Mus musculus Ppfia1 Ppfia1 protein

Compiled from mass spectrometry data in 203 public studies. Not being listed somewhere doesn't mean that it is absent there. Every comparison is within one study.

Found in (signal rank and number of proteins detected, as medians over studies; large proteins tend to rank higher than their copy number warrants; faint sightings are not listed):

Hepa 1-6 cells; no. 670 of 4500 (1 study)
B16 cells; no. 940 of 5600 (1 study)
ML-1 cells; no. 1200 of 7000 (1 study)
induced regulatory T cells; no. 940 of 3800 (1 study)
NSC-34 cells; no. 1600 of 6300 (1 study)
hematopoietic progenitor cells; no. 1700 of 6600 (1 study)
Th17 cells; no. 1700 of 6000 (1 study)
MIN6 cells; no. 1600 of 5600 (2 studies, 1400 to 1800)
cerebral cortex; no. 1800 of 7100 (4 studies, 730 to 3300)
posterior presomitic mesoderm; no. 2000 of 7400 (1 study)
forebrain; no. 2000 of 7600 (1 study)
intestinal crypts; no. 1600 of 4100 (1 study)
glomeruli; no. 2400 of 9700 (1 study)
fibroblasts; no. 2000 of 6400 (2 studies, 1700 to 2200)
anterior presomitic mesoderm; no. 2100 of 7500 (1 study)
pancreas; no. 1800 of 5300 (2 studies, 1300 to 2300)
Th2 cells; no. 2100 of 7200 (2 studies, 1600 to 2600)
liver endothelial cells; no. 1600 of 4100 (1 study)
cortical astrocytes; no. 2100 of 6500 (1 study)
MH22a cells; no. 2000 of 6300 (1 study)
hepatoma cells; no. 2400 of 8600 (1 study)
podocytes; no. 1900 of 5500 (2 studies, 1700 to 2100)
AML12 cells; no. 1600 of 3900 (2 studies, 980 to 2200)
lymph node T cells; no. 2200 of 7000 (1 study)
somites; no. 2300 of 7500 (1 study)
lung fibroblasts; no. 2300 of 7100 (1 study)
circle of Willis; no. 1700 of 4000 (1 study)
glomerulus; no. 2000 of 5300 (2 studies, 1900 to 2100)
striatum; no. 2200 of 6500 (2 studies, 1500 to 3000)
embryonic fibroblasts; no. 2200 of 6400 (11 studies, middle half 2000 to 2500)
reticulocytes; no. 1400 of 2500 (1 study)
bEnd.3 cells; no. 2100 of 5600 (1 study)
spermatogonia; no. 1900 of 4600 (1 study)
blood progenitor cells; no. 2700 of 8300 (1 study)
bone marrow-derived macrophages; no. 2400 of 6300 (2 studies, 1300 to 3500)
hippocampus; no. 2600 of 7300 (7 studies, 700 to 4400)
cerebellum; no. 2400 of 6300 (4 studies, 880 to 3900)
kidney medullary cells; no. 2000 of 4200 (1 study)
T cells; no. 2400 of 6100 (1 study)
glomerular endothelial cells; no. 2000 of 4000 (1 study)
cancer-associated fibroblasts; no. 2400 of 5500 (1 study)
head; no. 2500 of 5800 (1 study)
hypothalamus; no. 2600 of 6300 (3 studies, 1400 to 3600)
mesangial cells; no. 2000 of 3500 (1 study)
brain endothelial cells; no. 2500 of 5500 (3 studies, 2000 to 3300)
cortical neurons; no. 3000 of 7700 (2 studies, 2300 to 3600)
iKras PDAC cells; no. 2500 of 5100 (1 study)
bone marrow; no. 3000 of 7600 (2 studies, 2400 to 3600)
liver sinusoidal endothelial cells; no. 2800 of 6500 (1 study)
pancreatic islets; no. 2700 of 5900 (3 studies, 2400 to 3600)
mIMCD-3 cells; no. 2400 of 4700 (1 study)
LM3 cells; no. 2700 of 5800 (1 study)
N9 microglia; no. 2900 of 6300 (1 study)
thymus; no. 3200 of 8000 (1 study)
embryo; no. 2800 of 5700 (1 study)
activated B cells; no. 3200 of 7800 (2 studies, 2500 to 4000)
small intestine; no. 2700 of 5200 (1 study)
CGR8 cells; no. 2900 of 6000 (1 study)
mast cells; no. 3100 of 6600 (1 study)
kidney glomerulus; no. 3600 of 8800 (1 study)
CD8+ T cells; no. 3200 of 6800 (5 studies, 1800 to 3600)
skin fibroblasts; no. 2800 of 5400 (1 study)
B cells; no. 3300 of 7200 (2 studies, 2000 to 4600)
bone marrow inflammatory monocytes; no. 3200 of 6700 (1 study)
nucleus pulposus; no. 2500 of 4300 (1 study)
brain; no. 3200 of 6600 (13 studies, middle half 2300 to 3500)
spinal cord neural stem cells; no. 2900 of 5400 (1 study)
lung; no. 3300 of 6600 (8 studies, middle half 2700 to 4000)
embryonic cerebral cortex; no. 3200 of 6200 (2 studies)
cultured hippocampal neurons; no. 2700 of 4400 (1 study)
skeletal muscle; no. 2700 of 4600 (2 studies, 1100 to 4400)
pancreatic cancer cells; no. 3400 of 7100 (1 study)
thoracic aorta; no. 3700 of 7900 (1 study)
liver; no. 3200 of 6200 (22 studies, middle half 2700 to 3900)
cytotoxic T cells; no. 3300 of 6300 (4 studies, 2700 to 3400)
spleen; no. 3600 of 7500 (5 studies, 1400 to 4400)
kidney; no. 3600 of 7300 (6 studies, 2600 to 4200)
neural progenitor cells; no. 3300 of 6300 (1 study)
Hoxb8 progenitor cells; no. 2900 of 4800 (1 study)
embryonic stem cells; no. 3000 of 5000 (11 studies, middle half 2500 to 3100)
midbrain; no. 3000 of 5100 (1 study)
C2C12 cells; no. 3600 of 7200 (1 study)
intestine; no. 3800 of 7800 (2 studies, 3400 to 4200)
gastruloids; no. 3100 of 5000 (1 study)
testis; no. 3700 of 7200 (3 studies, 3000 to 4000)
Hoxb8-derived macrophages; no. 2900 of 4300 (1 study)
hepatocytes; no. 3700 of 7100 (2 studies, 3600 to 3800)
primary myoblasts; no. 3400 of 6000 (1 study)
AML cells; no. 3300 of 5600 (1 study)
Ba/F3 cells; no. 3200 of 5300 (2 studies, 3000 to 3400)
large intestine; no. 3800 of 7300 (1 study)
pluripotent stem cells; no. 3700 of 7000 (1 study)
pancreatic epithelial cells; no. 3300 of 5400 (1 study)
CD4+ T cells; no. 3800 of 7100 (6 studies, 3300 to 4600)
thalamus; no. 4200 of 8800 (1 study)
ileum; no. 3500 of 6100 (1 study)
heart; no. 3500 of 5900 (6 studies, 1700 to 3800)
distal colon; no. 3500 of 6000 (1 study)
BV-2 cells; no. 3900 of 7100 (2 studies, 3400 to 4300)
astrocytes; no. 3600 of 6200 (1 study)
stomach; no. 4000 of 7700 (3 studies, 3300 to 4200)
hippocampal neurons; no. 4000 of 7300 (2 studies, 3700 to 4300)
primary neurons; no. 4500 of 9200 (1 study)
kidney tubules; no. 3500 of 5600 (1 study)
gonadal adipose tissue; no. 3800 of 6400 (1 study)
left ventricle; no. 3300 of 4900 (1 study)
heart left ventricle; no. 3500 of 5100 (1 study)
spinal cord stem cell cultures; no. 4300 of 7700 (1 study)
proximal colon; no. 3800 of 5900 (1 study)
IMG microglial cells; no. 4400 of 7700 (2 studies, 4000 to 4700)
blood myeloid cells; no. 3900 of 6000 (1 study)
left atrium; no. 3700 of 5500 (1 study)
subcutaneous white adipose tissue; no. 4000 of 6100 (1 study)
cultured microglia; no. 4400 of 7000 (1 study)
adipose tissue; no. 4400 of 6500 (1 study)
gonadal white adipocytes; no. 4700 of 7600 (1 study)
microglia; no. 4400 of 6300 (1 study)
intestinal epithelial cells; no. 4800 of 7300 (1 study)
colon; no. 5000 of 7500 (1 study)

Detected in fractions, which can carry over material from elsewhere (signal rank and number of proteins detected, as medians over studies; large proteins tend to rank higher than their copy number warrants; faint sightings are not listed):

striatum, synaptosomes; no. 1400 of 7800 (1 study)
primary myoblasts, cytoplasm; no. 990 of 3800 (1 study)

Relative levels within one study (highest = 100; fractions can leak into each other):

kidney 100, liver 90, small intestine 88, lung 88, down to heart 36

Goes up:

LPS + IL-4 stimulation vs naive — primary B cells from mouse lymph nodes, activated in culture — 1.9-fold (n=3)
activated vs naive — primary B cells from mouse lymph nodes — 2.3-fold (n=3)
LPS and IL-4 (24 h) vs naive — CD19+ B cells sorted from lymph nodes of adult C57BL/6 mice — 1.8-fold (n=3)
anti-CD40 + IL-4 (40 h) vs naive — B cells purified from lymph nodes of adult C57BL/6 mice — 1.5-fold (n=3)
anti-IgM + anti-CD40 (40 h) vs naive — B cells purified from lymph nodes of adult C57BL/6 mice — 1.8-fold (n=3)
anti-IgM + anti-CD40 + IL-4 (40 h) vs naive — B cells purified from lymph nodes of adult C57BL/6 mice — 1.8-fold (n=3)
anti-IgM + IL-4 (40 h) vs naive — B cells purified from lymph nodes of adult C57BL/6 mice — 2-fold (n=3)
CD3/CD28 stimulation for 48 h vs not stimulated, Foxk1 knockout — CD8+ T cells from wild-type mice — 1.6-fold (n=4)
Beng50 vs untreated, wild-type cells — cultured mouse cells with wild-type ZNG1 — 1.5-fold (n=4)
AAV wild-type Rbm20 vs PBS, in wild-type mice — hearts of mice — 1.6-fold (n=4)
Rbm20-R636Q homozygous (DCM) vs wild type, both given PBS — hearts of mice — 1.6-fold (n=4)
LPS (24 h) vs untreated, in wild type cells — immortalized adult-derived mouse microglial (IMG) cells — 1.7-fold (n=3)
wild-type Citrobacter rodentium infection vs uninfected — intestinal epithelial cells isolated from the colon of mice — 1.3-fold (n=2)
Ube2h conditional knockout (Vav1-Cre) vs wild type — sorted blood reticulocytes of mice — 1.6-fold (n=3)
Maea conditional knockout (Vav1-Cre) vs wild type — sorted blood reticulocytes of mice — 1.6-fold (n=2)

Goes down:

day 4 neutrophils vs day 0 progenitors, control cells — neutrophils differentiated from mouse Hoxb8 cells for 4 days vs mouse Hoxb8 cell-derived progenitors, before differentiation — 3.8-fold (n=3)
Lrrc58 knockdown vs scramble shRNA — liver of adult male C57BL/6J mice — 1.4-fold (n=7)
4F mini-oocytes (day 21) vs in vivo fully grown oocytes — oocyte-like cells (mini-oocytes) induced in culture from mouse embryonic stem cells vs fully grown oocytes collected from ovaries of mice — 2.3-fold (n=3)
Mfn2 knockout vs control, at 8 weeks — YFP-high sorted Purkinje neurons of mice — 2-fold (n=3)

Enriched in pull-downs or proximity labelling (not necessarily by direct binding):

anti-GR pull-down vs IgG pull-down, in wild-type cells — anti-GR ChIP pull-downs from mouse embryonic fibroblasts — quantified only in wild-type GR (n=3)
BirA*-GIT1 proximity labelling vs BirA* alone — streptavidin pull-downs of biotinylated proteins from mouse im-PSC-C2 pancreatic fibroblasts — quantified only in GIT1 bait (n=3)
BirA*-ILK proximity labelling vs BirA* control — streptavidin pull-downs of biotinylated proteins from mouse im-PSC-C2 pancreatic fibroblasts — quantified only in ILK bait (n=3)
BirA*-α-parvin proximity labelling vs BirA* control — streptavidin pull-downs of biotinylated proteins from mouse im-PSC-C2 pancreatic fibroblasts — quantified only in α-Parvin bait (n=3)
BMAL1 pull-down vs IgG control, ZT7 — chromatin immunoprecipitates from formaldehyde-crosslinked lung of C57BL/6N mice — 10-fold (n=3)
BMAL1 pull-down vs control IgG — anti-BMAL1, anti-CLOCK and control IgG chromatin pull-downs from crosslinked nuclear extracts of lung of adult C57BL/6N mice — quantified only in Lung BMAL1 (n=4)

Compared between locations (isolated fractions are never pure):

isolated brain endothelial cells vs full brain tissue — Mus musculus — 2.6-fold higher (n=4)
lung vs liver, ZT10 — Mus musculus nuclear extract — 2-fold higher (n=3)

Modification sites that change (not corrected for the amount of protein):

S1211 phosphorylation (B2RXW8): ruxolitinib and EPO vs EPO alone, wild-type JAK2 — mouse Ba/F3 pro-B cells expressing JAK2 — 2.8-fold higher (n=4)
S238 phosphorylation (B2RXW8): EPO vs untreated, wild-type JAK2 — mouse Ba/F3 pro-B cells expressing JAK2 — 9.5-fold higher (n=4)
S244 phosphorylation (B2RXQ2): chronic insulin vs untreated, both insulin-stimulated — mouse 3T3-L1 adipocytes differentiated in culture — 2.9-fold higher (n=4)
S274 phosphorylation (B2RXQ2): HBSS starvation (1 h) vs fed DMEM, in ULK1-re-expressing cells — ULK1/ULK2 double knockout mouse embryonic fibroblasts — 1.7-fold lower (n=5)
S667 phosphorylation (B2RXW8): 450 mOsm/l medium vs 350 mOsm/l control, both at 37 °C — quiescent primary lung fibroblasts from mice, grown to confluence in culture — 1.6-fold higher (n=2)
S667 phosphorylation (B2RXW8): 32 °C vs 37 °C, both in 350 mOsm/l medium — quiescent primary lung fibroblasts from mice, grown to confluence in culture — 2.8-fold higher (n=2)
S690 phosphorylation (B2RXQ2): insulin (100 nM, 10 min) vs no insulin, in antimycin A-treated cells — mouse 3T3-L1 adipocytes differentiated in culture — 13-fold higher (n=4)
S690 phosphorylation (B2RXQ2): HBSS starvation (1 h) vs fed DMEM, in ULK1-re-expressing cells — ULK1/ULK2 double knockout mouse embryonic fibroblasts — 2.2-fold lower (n=5)
S692 phosphorylation (B2RXQ2): HBSS starvation (1 h) vs fed DMEM, in ULK1-re-expressing cells — ULK1/ULK2 double knockout mouse embryonic fibroblasts — 2.3-fold lower (n=5)
S750 phosphorylation (B2RXW8): 32 °C vs 37 °C, both in 350 mOsm/l medium — quiescent primary lung fibroblasts from mice, grown to confluence in culture — 1.5-fold higher (n=2)
S754 phosphorylation (B2RXW8): 32 °C vs 37 °C, both in 350 mOsm/l medium — quiescent primary lung fibroblasts from mice, grown to confluence in culture — 1.7-fold higher (n=2)
S775 phosphorylation (B2RXQ2): dexamethasone vs untreated, both unstimulated — mouse 3T3-L1 adipocytes differentiated in culture — 2-fold lower (n=4)
S779 phosphorylation (B2RXQ2): dexamethasone vs untreated, both unstimulated — mouse 3T3-L1 adipocytes differentiated in culture — 2-fold lower (n=4)
S797 phosphorylation (B2RXQ2): HBSS starvation (1 h) vs fed DMEM, in ULK1-re-expressing cells — ULK1/ULK2 double knockout mouse embryonic fibroblasts — 1.8-fold lower (n=5)
T795 phosphorylation (B2RXQ2): HBSS starvation (1 h) vs fed DMEM, in ULK1-re-expressing cells — ULK1/ULK2 double knockout mouse embryonic fibroblasts — 1.8-fold lower (n=5)